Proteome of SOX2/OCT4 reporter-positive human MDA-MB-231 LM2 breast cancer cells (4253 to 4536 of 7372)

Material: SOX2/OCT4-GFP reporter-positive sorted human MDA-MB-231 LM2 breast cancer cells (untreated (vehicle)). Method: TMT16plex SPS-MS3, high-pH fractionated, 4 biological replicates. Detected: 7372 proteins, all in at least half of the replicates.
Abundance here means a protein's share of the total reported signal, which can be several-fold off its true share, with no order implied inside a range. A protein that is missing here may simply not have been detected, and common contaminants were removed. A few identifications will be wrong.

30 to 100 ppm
gene name	protein name
A0A384MEH9	Epididymis secretory sperm binding protein
A0A384P5U7	Epididymis secretory sperm binding protein
ABHD5	1-acylglycerol-3-phosphate O-acyltransferase ABHD5
ACP2	Lysosomal acid phosphatase
ACP6	Lysophosphatidic acid phosphatase type 6
AHDC1	Transcription factor Gibbin
AHR	Aryl hydrocarbon receptor
ANKRD44	Serine/threonine-protein phosphatase 6 regulatory ankyrin repeat subunit B
ANKRD52	cDNA FLJ43389 fis, clone OCBBF2007068, highly similar to Ankyrin repeat domain-containing protein 52
APBB1	Amyloid-beta A4 precursor protein-binding family B member 1
APPBP2	Amyloid beta protein (Cytoplasmic tail) binding protein 2, isoform CRA_a
ARG2	Arginase
ARHGEF4	Rho guanine nucleotide exchange factor 4
ARID1B	AT-rich interactive domain-containing protein 1B
ASL	Argininosuccinate lyase isoform 1
ASMTL	cDNA FLJ10228 fis, clone HEMBB1000119, highly similar to N-acetylserotonin O-methyltransferase-like protein
ATL1	Atlastin-1
ATP5MJ	ATP synthase F(0) complex subunit j, mitochondrial
ATP6AP2	Renin receptor
ATRIP	Three prime repair exonuclease 1, isoform CRA_b
ATRN	Attractin
BCAT2	Branched-chain-amino-acid aminotransferase
BCL2L13	Bcl-2-like protein 13
BMPR1A	Bone morphogenetic protein receptor type-1A
BNIP1	Vesicle transport protein SEC20
C3orf38	Chromosome 3 open reading frame 38 isoform 3
C5orf15	cDNA FLJ51928, highly similar to Keratinocytes-associated transmembrane protein 2
CCDC167	Coiled-coil domain-containing protein 167
CCDC58	Coiled-coil domain-containing protein 58
CCDC82	Coiled-coil domain-containing protein 82
CCNDBP1	Cyclin-D1-binding protein 1
CCNL1	Cyclin-L1
CD151	Tetraspanin
CD276	
CDC123	Translation initiation factor eIF2 assembly protein
CDC25C	cDNA FLJ56262, highly similar to M-phase inducer phosphatase 3
CDC6	Cell division control protein 6 homolog
CDK13	Cell division cycle 2-like 5 (Cholinesterase-related cell division controller), isoform CRA_a
CDKL5	Cyclin-dependent kinase-like 5
CENPQ	Chromosome 6 open reading frame 139, isoform CRA_a
CEP57	Centrosomal protein of 57 kDa
CHCHD2	Coiled-coil-helix-coiled-coil-helix domain-containing protein 2
CHST14	Carbohydrate sulfotransferase 14
CHTOP	Chromatin target of PRMT1 protein
CINP	Cyclin-dependent kinase 2-interacting protein
CLIC6	Chloride intracellular channel protein 6
CLMP	CXADR-like membrane protein
COX7C	Cytochrome c oxidase subunit 7C, mitochondrial
CPNE2	Copine-2
CRELD1	Cysteine-rich with EGF-like domains 1, isoform CRA_b
CWF19L2	CWF19-like protein 2
CYB5R4	cDNA, FLJ93638, Homo sapiens NADPH cytochrome B5 oxidoreductase (NCB5OR), mRNA
CYBRD1	Plasma membrane ascorbate-dependent reductase CYBRD1
DCAF5	DDB1- and CUL4-associated factor 5
DHX33	ATP-dependent RNA helicase DHX33
DHX40	Probable ATP-dependent RNA helicase DHX40
DNAJC16	DnaJ homolog subfamily C member 16
DNAJC5	DnaJ homolog subfamily C member 5
EDIL3	EGF-like repeat and discoidin I-like domain-containing protein 3
ELOB	Elongin-B
EML1	Echinoderm microtubule-associated protein-like 1
EPB41L4B	Band 4.1-like protein 4B
ERCC5	ERCC5-201 protein
FAIM	Fas apoptotic inhibitory molecule 1
FAM177A1	Protein FAM177A1
FAM54B	Family with sequence similarity 54 member B isoform 1
FBP1	Fructose-1,6-bisphosphatase 1
FBXO30	F-box only protein 30
FBXO9	F-box only protein 9
FECH	Ferrochelatase
FOXP1	Forkhead box P1, isoform CRA_g
FUT11	Alpha-(1,3)-fucosyltransferase
GAS6	Growth arrest-specific protein 6
GHDC	Homolog of mouse LGP1, isoform CRA_a
GINM1	
GINS1	DNA replication complex GINS protein PSF1
GOSR1	Golgi SNAP receptor complex member 1
GPAT4	Glycerol-3-phosphate acyltransferase 4
GPN2	GPN-loop GTPase 2
GSPT2	Eukaryotic peptide chain release factor GTP-binding subunit ERF3B
GSTT2B	
GUK1	Guanylate kinase 1, isoform CRA_b
H2AFY2	Histone H2A
H3BN98	40S ribosomal protein S15a
HACD3	Very-long-chain (3R)-3-hydroxyacyl-CoA dehydratase 3
HECTD4	Probable E3 ubiquitin-protein ligase HECTD4
HNMT	Histamine N-methyltransferase
HSPA2	Heat shock-related 70 kDa protein 2
IBTK	Inhibitor of Bruton tyrosine kinase
IFI35	Interferon-induced 35 kDa protein
IKBKE	Inhibitor of nuclear factor kappa-B kinase subunit epsilon
IL13RA1	Interleukin-13 receptor subunit alpha-1
IP6K1	Kinase
ISG20L2	Interferon-stimulated 20 kDa exonuclease-like 2
JPT1	Jupiter microtubule associated homolog 1
JUND	Transcription factor JunD
KCNN4	Intermediate conductance calcium-activated potassium channel protein 4
KCTD3	BTB/POZ domain-containing protein KCTD3
KDM4B	Lysine-specific demethylase 4B
KDM5B	Lysine-specific demethylase 5B
KIAA0319L	Dyslexia-associated protein KIAA0319-like protein
KLHL5	KLHL5 protein
KNSTRN	Small kinetochore-associated protein
LAMTOR2	Ragulator complex protein LAMTOR2
LBR	Lamin B receptor, isoform CRA_a
LOC101060567	Peroxisomal biogenesis factor 11B, isoform CRA_a
LRR1	Leucine-rich repeat protein 1
LRRC14	Leucine-rich repeat-containing protein 14
LRRC8D	Uncharacterized protein DKFZp547I0910
LSM8	U6 snRNA-associated Sm-like protein LSm8
LYSMD2	LysM and putative peptidoglycan-binding domain-containing protein 2
MAGT1	Dolichyl-diphosphooligosaccharide--protein glycosyltransferase subunit MAGT1
MAP1LC3B	MAP1LC3B-a
MAP3K7	Mitogen-activated protein kinase kinase kinase 7
MAPKAP1	Target of rapamycin complex 2 subunit MAPKAP1
MAX	Protein max
MBD2	Methyl-CpG-binding domain protein 2
MCRIP1	Mapk-regulated corepressor-interacting protein 1
MED16	Mediator of RNA polymerase II transcription subunit 16
MED20	Mediator of RNA polymerase II transcription subunit 20
METTL5	Methyltransferase-like protein 5
MFF	Mitochondrial fission factor
MKLN1	Muskelin
MLPH	Melanophilin
MMACHC	Cyanocobalamin reductase / alkylcobalamin dealkylase
MRPL49	Large ribosomal subunit protein mL49
MRPL54	Large ribosomal subunit protein mL54
MRPL9	Large ribosomal subunit protein bL9m
MRPS23	Small ribosomal subunit protein mS23
MRPS24	Small ribosomal subunit protein uS3m
MRTFB	Myocardin-related transcription factor B
MTHFR	Methylenetetrahydrofolate reductase
MTX3	Metaxin-3
NAB1	NGFI-A binding protein 1 (EGR1 binding protein 1), isoform CRA_b
NAV2	NAV2 protein
NDUFA3	NADH dehydrogenase [ubiquinone] 1 alpha subcomplex subunit 3
NDUFAF1	Complex I intermediate-associated protein 30, mitochondrial
NDUFB7	NADH dehydrogenase [ubiquinone] 1 beta subcomplex subunit 7
NDUFS8	NADH dehydrogenase [ubiquinone] iron-sulfur protein 8, mitochondrial
NEK1	Serine/threonine-protein kinase Nek1
NFU1	NFU1 iron-sulfur cluster scaffold homolog, mitochondrial
NFYB	Nuclear transcription factor Y subunit beta
NOB1	RNA-binding protein NOB1
NQO2	NAD(P)H dehydrogenase, quinone 2, isoform CRA_a
NUTF2	Nuclear transport factor 2, isoform CRA_a
OAS3	cDNA FLJ78682, highly similar to Homo sapiens 2'-5'-oligoadenylate synthetase 3, 100kDa (OAS3), mRNA
OAT	Ornithine aminotransferase, mitochondrial
ORC2	Origin recognition complex, subunit 2-like (Yeast), isoform CRA_a
OSTC	Oligosaccharyltransferase complex subunit OSTC
PAAF1	Proteasomal ATPase-associated factor 1
PDDC1	PDDC1 protein
PDIA5	Protein disulfide-isomerase A5
PEAK1	Inactive tyrosine-protein kinase PEAK1
PEX1	Peroxisomal ATPase PEX1
PFKFB2	6-phosphofructo-2-kinase/fructose-2,6-bisphosphatase 2
PHF23	PHD finger protein 23
PHKA1	Phosphorylase b kinase regulatory subunit alpha, skeletal muscle isoform
PIK3CB	Phosphatidylinositol 4,5-bisphosphate 3-kinase catalytic subunit beta isoform
PJA2	E3 ubiquitin-protein ligase Praja-2
PLCG2	1-phosphatidylinositol 4,5-bisphosphate phosphodiesterase gamma-2
PLEKHB2	Pleckstrin homology domain-containing family B member 2
PLEKHF1	Pleckstrin homology domain-containing family F member 1
PLEKHM2	Pleckstrin homology domain-containing family M member 2
PNPLA8	Calcium-independent phospholipase A2-gamma
POLE4	DNA polymerase epsilon subunit 4
POLR3B	DNA-directed RNA polymerase subunit beta
POLR3K	DNA-directed RNA polymerase III subunit RPC10
PPP1R37	Protein phosphatase 1 regulatory subunit 37
PPP6R2	Serine/threonine-protein phosphatase 6 regulatory subunit 2
PRKAG2	5'-AMP-activated protein kinase subunit gamma-2
PRPS2	Ribose-phosphate pyrophosphokinase 2
PSD3	PH and SEC7 domain-containing protein 3
PSMG2	Proteasome assembly chaperone 2
PTPN21	DJ1175B15.2 (Protein tyrosine phosphatase, non-receptor type 21)
PWWP2A	PWWP domain-containing protein 2A
QTRT1	Queuine tRNA-ribosyltransferase catalytic subunit 1
R3HCC1	R3H and coiled-coil domain-containing protein 1
RAB11FIP1	Rab11 family-interacting protein 1
RAB3IP	Rab-3A-interacting protein
RABL2B	Rab-like protein 2B
RAC2	Ras-related C3 botulinum toxin substrate 2 (Rho family, small GTP binding protein Rac2), isoform CRA_a
RAD51	DNA repair protein RAD51 homolog 1
RALA	Ras-related protein Ral-A
RALBP1	RALBP1
RAPGEF1	Rap guanine nucleotide exchange factor 1
RBM42	RNA-binding protein 42
RGL2	
RGS3	Regulator of G-protein signaling 3
RING1	
RNASEH2C	Ribonuclease H2 subunit C
RNF10	Epididymis secretory sperm binding protein
RNF123	cDNA FLJ39034 fis, clone NT2RP7008085, highly similar to Homo sapiens ring finger protein 123 (RNF123), mRNA
RNF149	E3 ubiquitin-protein ligase RNF149
RPAP2	Putative RNA polymerase II subunit B1 CTD phosphatase RPAP2
RPRD1A	Uncharacterized protein
RPS6KA5	Ribosomal protein S6 kinase alpha-5
RRAS	Ras-related protein R-Ras
RUFY3	Protein RUFY3
RWDD1	RWD domain-containing protein 1
RWDD4	RWD domain containing 4A
S100A13	Protein S100-A13
SAP130	Histone deacetylase complex subunit SAP130
SAP30	Histone deacetylase complex subunit SAP30
SCAMP1	Secretory carrier-associated membrane protein 1
SCARB1	SCARB1 protein
SEMA3A	Semaphorin-3A
SERPINB5	Serpin peptidase inhibitor, clade B (Ovalbumin), member 5, isoform CRA_b
SH3D19	SH3 domain-containing protein 19
SHROOM2	cDNA FLJ61718, highly similar to Apical-like protein
SLC16A7	Solute carrier family 16 (Monocarboxylic acid transporters), member 7, isoform CRA_a
SLC20A2	Phosphate transporter
SLC25A11	Mitochondrial 2-oxoglutarate/malate carrier protein
SLC44A1	Choline transporter-like protein 1
SLC5A3	Sodium/myo-inositol cotransporter
SLC9A1	Sodium/hydrogen exchanger
SMYD2	N-lysine methyltransferase SMYD2
SNX7	Sorting nexin-7
SPATS2	Spermatogenesis associated, serine-rich 2, isoform CRA_a
SPINDOC	Spindlin interactor and repressor of chromatin-binding protein
SPRY4	Protein sprouty homolog 4
SQLE	cDNA FLJ51554, highly similar to Squalene monooxygenase
STK25	Serine/threonine kinase 25 (STE20 homolog, yeast), isoform CRA_a
STX12	Syntaxin-12
STX6	Syntaxin-6
SURF4	Surfeit locus protein 4
SYS1	Protein SYS1 homolog
SYTL4	cDNA, FLJ93569, highly similar to Homo sapiens synaptotagmin-like 4 (granuphilin-a) (SYTL4), mRNA
TAF8	Transcription initiation factor TFIID subunit 8
TAF9	Transcription initiation factor TFIID subunit 9
TANK	TANK protein
TBC1D17	TBC1 domain family member 17
TBC1D8B	TBC1 domain family member 8B
TDP2	Tyrosyl-DNA phosphodiesterase 2
TGFB1I1	Transforming growth factor beta-1-induced transcript 1 protein
THBD	Thrombomodulin
TICAM2	TIR domain-containing adapter molecule 2
TIFA	TRAF-interacting protein with FHA domain-containing protein A
TLK1	cDNA FLJ77613, highly similar to Homo sapiens tousled-like kinase 1 (TLK1), mRNA
TMEM106B	TMEM106B protein
TMEM159	Promethin, isoform CRA_a
TMEM165	Putative divalent cation/proton antiporter TMEM165
TMEM209	Testicular tissue protein Li 202
TMEM230	Transmembrane protein 230
TMEM43	Transmembrane protein 43 isoform 1
TNFRSF10B	Tumor necrosis factor receptor superfamily, member 10b, isoform CRA_b
TOM1L2	TOM1-like protein 2
TOMM20	Mitochondrial import receptor subunit TOM20 homolog
TOR1B	Torsin-1B
TRADD	Tumor necrosis factor receptor type 1-associated DEATH domain protein
TRAM2	Translocating chain-associated membrane protein 2
TRIM5	Tripartite motif-containing protein 5
TRIML2	Probable E3 ubiquitin-protein ligase TRIML2
TSFM	Elongation factor Ts, mitochondrial
TTC9C	Tetratricopeptide repeat protein 9C
TUBAL3	Tubulin alpha chain-like 3
TUBB3	Tubulin beta-3 chain
TUBGCP6	Gamma-tubulin complex component 6
UBA52	Ubiquitin A-52 residue ribosomal protein fusion product 1
UBE2A	Ubiquitin-conjugating enzyme E2 A
UBE2D2	Ubiquitin-conjugating enzyme E2 D2
UBE2E1	Ubiquitin-conjugating enzyme E2 E1
UBE2H	Ubiquitin-conjugating enzyme E2 H
UBIAD1	UbiA prenyltransferase domain-containing protein 1
UNC13B	Protein unc-13 homolog B
UNC93B1	Protein unc-93 homolog B1
UPP1	Uridine phosphorylase 1
USP32	Ubiquitin carboxyl-terminal hydrolase 32
VPS28	Vacuolar protein sorting-associated protein 28 homolog
VPS37A	Vacuolar protein sorting-associated protein 37A
WAC	WW domain-containing adapter protein with coiled-coil
WDR13	WDR13 protein
WDR37	WD repeat-containing protein 37
WDR73	Integrator complex assembly factor WDR73
WDR89	Chromosome 14 open reading frame 150, isoform CRA_a
WEE1	Wee1-like protein kinase
WLS	Protein wntless homolog
YIPF4	Protein YIPF4
YTHDC1	YTH domain-containing protein 1
ZDHHC13	Palmitoyltransferase
ZMYM2	Zinc finger MYM-type protein 2
ZMYND11	Zinc finger MYND domain-containing protein 11
ZNF106	Zinc finger protein 106
ZNF593	Zinc finger protein 593
ZNF609	Zinc finger protein 609